## SLC35B2 (Solute carrier family 35 member B2) in Sus scrofa

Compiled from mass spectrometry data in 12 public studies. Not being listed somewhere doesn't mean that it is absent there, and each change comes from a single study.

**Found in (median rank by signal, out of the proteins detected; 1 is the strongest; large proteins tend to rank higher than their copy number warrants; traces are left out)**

pituitary gland — #1400 of 6400 (1 study)
anterior pituitary cells — #1400 of 6400 (1 study)
pancreatic ductal organoids — #1600 of 8300 (1 study)
distal colon — #1300 of 3200 (1 study)
oocytes — #980 of 1700 (1 study)
proximal colon — #1400 of 3500 (1 study)
liver — #1800 of 5600 (1 study)
stomach fundus — #1200 of 2400 (1 study)
granulosa cells — #1700 of 4300 (1 study)
endometrium — #2200 of 5100 (1 study)
cecum — #2000 of 3500 (1 study)
lung — #2700 of 6100 (1 study)
pancreas — #3000 of 6500 (2 studies, 1900 to 4100)
jejunum — #2300 of 3500 (1 study)

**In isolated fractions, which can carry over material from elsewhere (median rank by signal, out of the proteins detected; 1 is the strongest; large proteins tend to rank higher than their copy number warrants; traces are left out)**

gastric parietal cells, stimulation-associated vesicles — #88 of 2400 (1 study)
gastric parietal cells, tubulovesicles — #460 of 2400 (1 study)

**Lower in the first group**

endpoint after lavage and harmful ventilation vs before injury — lung biopsies of anaesthetised Yorkshire pigs — 2.8-fold (n=2)